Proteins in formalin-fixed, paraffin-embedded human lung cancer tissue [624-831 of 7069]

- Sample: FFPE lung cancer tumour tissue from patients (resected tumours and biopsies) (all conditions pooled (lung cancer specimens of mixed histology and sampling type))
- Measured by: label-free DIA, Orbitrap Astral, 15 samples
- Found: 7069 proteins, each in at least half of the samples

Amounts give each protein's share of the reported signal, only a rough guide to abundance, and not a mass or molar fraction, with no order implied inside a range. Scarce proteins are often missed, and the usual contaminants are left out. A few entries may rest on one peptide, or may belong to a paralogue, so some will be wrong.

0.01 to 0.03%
Gene,Name
ACADVL,"Very long-chain specific acyl-CoA dehydrogenase, mitochondrial"
ACAP2,"Arf-GAP with coiled-coil, ANK repeat and PH domain-containing protein 2"
ACP1,Low molecular weight phosphotyrosine protein phosphatase
ACTBL2,Beta-actin-like protein 2
ACTR1A,Alpha-centractin
AKAP12,A-kinase anchor protein 12
AKR1A1,Aldo-keto reductase family 1 member A1
ALDH7A1,Alpha-aminoadipic semialdehyde dehydrogenase
ALOX5AP,Arachidonate 5-lipoxygenase-activating protein
ANP32B,Acidic leucine-rich nuclear phosphoprotein 32 family member B
ANXA7,Annexin A7
APEX1,DNA repair nuclease/redox regulator APEX1
APMAP,Adipocyte plasma membrane-associated protein
APOC1,Apolipoprotein C-I
ARF5,ADP-ribosylation factor 5
ATP1B3,Sodium/potassium-transporting ATPase subunit beta-3
ATP2A2,Sarcoplasmic/endoplasmic reticulum calcium ATPase 2
ATP5F1C,"ATP synthase F(1) complex subunit gamma, mitochondrial"
ATP5ME,"ATP synthase F(0) complex subunit e, mitochondrial"
ATP6V1A,V-type proton ATPase catalytic subunit A
BCCIP,BRCA2 and CDKN1A-interacting protein
C1QB,Complement C1q subcomponent subunit B
CALU,Calumenin
CAST,Calpastatin
CAV1,Caveolin-1
CAVIN2,Caveolae-associated protein 2
CBR1,Carbonyl reductase [NADPH] 1
CBR4,3-oxoacyl-[acyl-carrier-protein] reductase
CC2D1A,Coiled-coil and C2 domain-containing protein 1A
CCT2,T-complex protein 1 subunit beta
CCT5,T-complex protein 1 subunit epsilon
CCT7,T-complex protein 1 subunit eta
CD74,HLA class II histocompatibility antigen gamma chain
CD8A,T-cell surface glycoprotein CD8 alpha chain
CES1,Liver carboxylesterase 1
CHID1,Chitinase domain-containing protein 1
CHMP1B,Charged multivesicular body protein 1b
CKB,Creatine kinase B-type
CLIC4,Chloride intracellular channel protein 4
COG7,Conserved oligomeric Golgi complex subunit 7
COL5A2,Collagen alpha-2(V) chain
COMT,Catechol O-methyltransferase
COPA,Coatomer subunit alpha
COPB2,Coatomer subunit beta'
COPG1,Coatomer subunit gamma-1
CPNE3,Copine-3
CTSG,Cathepsin G
CTSH,Pro-cathepsin H
CXCL17,C-X-C motif chemokine 17
CYB5R1,NADH-cytochrome b5 reductase 1
DBI,Acyl-CoA-binding protein
DDB1,DNA damage-binding protein 1
DDX3X,ATP-dependent RNA helicase DDX3X
DDX5,Probable ATP-dependent RNA helicase DDX5
DECR1,"2,4-dienoyl-CoA reductase [(3E)-enoyl-CoA-producing], mitochondrial"
DIAPH1,Protein diaphanous homolog 1
DLST,"Dihydrolipoyllysine-residue succinyltransferase component of 2-oxoglutarate dehydrogenase complex, mitochondrial"
DNAJB11,DnaJ homolog subfamily B member 11
DNPEP,Aspartyl aminopeptidase
ECI1,"Enoyl-CoA delta isomerase 1, mitochondrial"
EHD4,EH domain-containing protein 4
EIF2S3,Eukaryotic translation initiation factor 2 subunit 3
EIF3H,Eukaryotic translation initiation factor 3 subunit H
ELAVL1,ELAV-like protein 1
EML4,Echinoderm microtubule-associated protein-like 4
ERP29,Endoplasmic reticulum resident protein 29
ERP44,Endoplasmic reticulum resident protein 44
ETFB,Electron transfer flavoprotein subunit beta
EWSR1,RNA-binding protein EWS
FABP5,Fatty acid-binding protein 5
FH,"Fumarate hydratase, mitochondrial"
FHL1,Four and a half LIM domains protein 1
FKBP3,Peptidyl-prolyl cis-trans isomerase FKBP3
FLNB,Filamin-B
FUBP1,Far upstream element-binding protein 1
FUS,RNA-binding protein FUS
G6PD,Glucose-6-phosphate 1-dehydrogenase
GALE,UDP-glucose 4-epimerase
GC,Vitamin D-binding protein
GLO1,Lactoylglutathione lyase
GLRX,Glutaredoxin-1
GNG5,Guanine nucleotide-binding protein G(I)/G(S)/G(O) subunit gamma-5
GOT2,"Aspartate aminotransferase, mitochondrial"
GPNMB,Transmembrane glycoprotein NMB
GSTO1,Glutathione S-transferase omega-1
HADH,"Hydroxyacyl-coenzyme A dehydrogenase, mitochondrial"
HIBCH,"3-hydroxyisobutyryl-CoA hydrolase, mitochondrial"
HMGN1,Non-histone chromosomal protein HMG-14
HNRNPA0,Heterogeneous nuclear ribonucleoprotein A0
HNRNPR,Heterogeneous nuclear ribonucleoprotein R
HNRNPUL2,Heterogeneous nuclear ribonucleoprotein U-like protein 2
HP1BP3,Heterochromatin protein 1-binding protein 3
HRG,Histidine-rich glycoprotein
HSD17B4,Peroxisomal multifunctional enzyme type 2
HYOU1,Hypoxia up-regulated protein 1
IFI30,Gamma-interferon-inducible lysosomal thiol reductase
IGHV3-72,Immunoglobulin heavy variable 3-72
IGKV1-5,Immunoglobulin kappa variable 1-5
ILF3,Interleukin enhancer-binding factor 3
IMMT,MICOS complex subunit MIC60
INPP1,Inositol polyphosphate 1-phosphatase
LAIR1,Leukocyte-associated immunoglobulin-like receptor 1
LAMC1,Laminin subunit gamma-1
LAMP2,Lysosome-associated membrane glycoprotein 2
LIMS1,LIM and senescent cell antigen-like-containing domain protein 1
LRRC1,Leucine-rich repeat-containing protein 1
LRRC59,Leucine-rich repeat-containing protein 59
MAF1,Repressor of RNA polymerase III transcription MAF1 homolog
MANF,Mesencephalic astrocyte-derived neurotrophic factor
MAOA,Amine oxidase [flavin-containing] A
MAPK1,Mitogen-activated protein kinase 1
MAPRE1,Microtubule-associated protein RP/EB family member 1
MATR3,Matrin-3
MPO,Myeloperoxidase
MTIF2,"Translation initiation factor IF-2, mitochondrial"
MTPN,Myotrophin
MYLK,"Myosin light chain kinase, smooth muscle"
MYO1C,Unconventional myosin-Ic
NAMPT,Nicotinamide phosphoribosyltransferase
NCKAP1,Nck-associated protein 1
NDUFS1,"NADH-ubiquinone oxidoreductase 75 kDa subunit, mitochondrial"
NDUFS3,"NADH dehydrogenase [ubiquinone] iron-sulfur protein 3, mitochondrial"
NDUFV2,"NADH dehydrogenase [ubiquinone] flavoprotein 2, mitochondrial"
NIPSNAP1,Protein NipSnap homolog 1
NIPSNAP2,Protein NipSnap homolog 2
NNMT,Nicotinamide N-methyltransferase
NPEPL1,Probable aminopeptidase NPEPL1
NUDC,Nuclear migration protein nudC
NUDT21,Cleavage and polyadenylation specificity factor subunit 5
PACSIN2,Protein kinase C and casein kinase substrate in neurons protein 2
PCYOX1,Prenylcysteine oxidase 1
PDHA1,"Pyruvate dehydrogenase E1 component subunit alpha, somatic form, mitochondrial"
PDHB,"Pyruvate dehydrogenase E1 component subunit beta, mitochondrial"
PDLIM7,PDZ and LIM domain protein 7
PGM2,Phosphopentomutase
PIGR,Polymeric immunoglobulin receptor
PIK3C2B,Phosphatidylinositol 4-phosphate 3-kinase C2 domain-containing subunit beta
PKD2,Polycystin-2
PLG,Plasminogen
PML,Protein PML
POLR2A,DNA-directed RNA polymerase II subunit RPB1
PRKAR2A,cAMP-dependent protein kinase type II-alpha regulatory subunit
PRRC1,Protein PRRC1
PSMA6,Proteasome subunit alpha type-6
PSMB8,Proteasome subunit beta type-8
PTEN,"Phosphatidylinositol 3,4,5-trisphosphate 3-phosphatase and dual-specificity protein phosphatase PTEN"
PTGES3,Prostaglandin E synthase 3
PTMS,Parathymosin
RAB10,Ras-related protein Rab-10
RAD23B,UV excision repair protein RAD23 homolog B
RANBP1,Ran-specific GTPase-activating protein
RARS1,"Arginine--tRNA ligase, cytoplasmic"
REEP5,Receptor expression-enhancing protein 5
RHOG,Rho-related GTP-binding protein RhoG
RPL10,Large ribosomal subunit protein uL16
RPL13A,Large ribosomal subunit protein uL13
RPL29,Large ribosomal subunit protein eL29
RPL32,Large ribosomal subunit protein eL32
RPL36,Large ribosomal subunit protein eL36
RPN2,Dolichyl-diphosphooligosaccharide--protein glycosyltransferase subunit 2
RPP30,Ribonuclease P protein subunit p30
RPS10,Small ribosomal subunit protein eS10
RPS24,Small ribosomal subunit protein eS24
RSU1,Ras suppressor protein 1
SAR1A,Small COPII coat GTPase SAR1A
SART3,"Spliceosome associated factor 3, U4/U6 recycling protein"
SCARB2,Lysosome membrane protein 2
SEC31A,Protein transport protein Sec31A
SEPTIN11,Septin-11
SEPTIN9,Septin-9
SFTPB,Pulmonary surfactant-associated protein B
SH2D4A,SH2 domain-containing protein 4A
SHMT2,"Serine hydroxymethyltransferase, mitochondrial"
SLC25A24,Mitochondrial adenyl nucleotide antiporter SLC25A24
SNRPD2,Small nuclear ribonucleoprotein Sm D2
SNX12,Sorting nexin-12
SNX3,Sorting nexin-3
SQOR,"Sulfide:quinone oxidoreductase, mitochondrial"
SRP14,Signal recognition particle 14 kDa protein
SRP54,Signal recognition particle subunit SRP54
SRSF4,Serine/arginine-rich splicing factor 4
SRSF7,Serine/arginine-rich splicing factor 7
SSR4,Translocon-associated protein subunit delta
ST13,Hsc70-interacting protein
STAT1,Signal transducer and activator of transcription 1-alpha/beta
STMN1,Stathmin
STT3A,Dolichyl-diphosphooligosaccharide--protein glycosyltransferase subunit STT3A
STX4,Syntaxin-4
TFG,Protein TFG
TMED5,Transmembrane emp24 domain-containing protein 5
TMEM109,Voltage-gated monoatomic cation channel TMEM109
TMEM123,Porimin
TMPO,thymopoietin
TRIM28,Transcription intermediary factor 1-beta
TST,Thiosulfate sulfurtransferase
TTR,Transthyretin
TXNDC17,Thioredoxin domain-containing protein 17
TXNL4A,Thioredoxin-like protein 4A
UBE2I,SUMO-conjugating enzyme UBC9
UFM1,Ubiquitin-fold modifier 1
UQCRC2,"Cytochrome b-c1 complex subunit 2, mitochondrial"
UQCRFS1,"Cytochrome b-c1 complex subunit Rieske, mitochondrial"
VAMP8,Vesicle-associated membrane protein 8
VASP,Vasodilator-stimulated phosphoprotein
VCAN,Versican core protein
VPS4B,Vacuolar protein sorting-associated protein 4B
YARS1,"Tyrosine--tRNA ligase, cytoplasmic"
YWHAQ,14-3-3 protein theta